Negative-ion polar metabolites in human urinary tract cancer cell lines

Cancer cell lines from the urinary tract, largely bladder carcinomas, were cultured without treatment. After a cold phosphate-buffered saline wash, polar metabolites were extracted in cold 80% methanol and measured by hydrophilic interaction chromatography with targeted mass spectrometry in negative ion mode. Each sample comes from a separate cell line, so the list reflects the cancer type as a whole and not one line.

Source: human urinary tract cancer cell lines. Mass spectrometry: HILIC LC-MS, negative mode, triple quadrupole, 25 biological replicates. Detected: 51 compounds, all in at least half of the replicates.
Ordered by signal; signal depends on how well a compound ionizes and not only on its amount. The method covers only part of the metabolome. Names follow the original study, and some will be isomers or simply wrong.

Hexose; Lactic acid; Sorbitol; Malic acid; Succinic acid or Methylmalonic acid; Glutathione; Citric acid; Pantothenic acid; Fumaric acid or Maleic acid or 2-Oxoisovaleric acid; Phosphocreatine; Hexose phosphate; Xanthine; Uracil: detected in 24 of 25; UDP-galactose or UDP-glucose; NAD+; Uric acid; Inositol; Glycerol 3-phosphate; Ribose 5-phosphate or Ribulose 5-phosphate; 2-Oxoglutaric acid; Isocitric acid; Dihydroxyacetone phosphate or Glyceraldehyde 3-phosphate: detected in 24 of 25; Thymine: detected in 23 of 25; 4-Pyridoxic acid: detected in 23 of 25; Uridine; Glucuronic acid; 3-Phosphoglyceric acid: detected in 24 of 25; Glutathione disulfide: detected in 24 of 25.
Oxalic acid: detected in 24 of 25; Cystathionine: detected in 24 of 25; Adipic acid: detected in 24 of 25; 2-Aminoadipic acid: detected in 23 of 25; 6-Phosphogluconic acid: detected in 24 of 25; AMP; Hypoxanthine: detected in 21 of 25; Adenine: detected in 23 of 25; Aconitic acid: detected in 24 of 25; Erythrose 4-phosphate: detected in 22 of 25; GMP: detected in 24 of 25; 3-Methyladipic acid or Pimelic acid: detected in 23 of 25; Inosine; 2-Hydroxybutyric acid: detected in 21 of 25; Phosphoenolpyruvic acid: detected in 23 of 25; Malondialdehyde: detected in 24 of 25; Cytidine: detected in 23 of 25; CMP; Guanosine: detected in 19 of 25; dCMP: detected in 24 of 25; Kynurenine: detected in 24 of 25; NADP+: detected in 23 of 25; cAMP: detected in 23 of 25.

Hexose, lactate, sorbitol and TCA cycle intermediates such as malate, succinate and citrate dominate, together with glutathione and pantothenate, the vitamin precursor of coenzyme A. Amino acids are largely outside this negative-ion panel. Because ionization efficiency differs between compounds, comparisons of signal across different metabolites are only rough.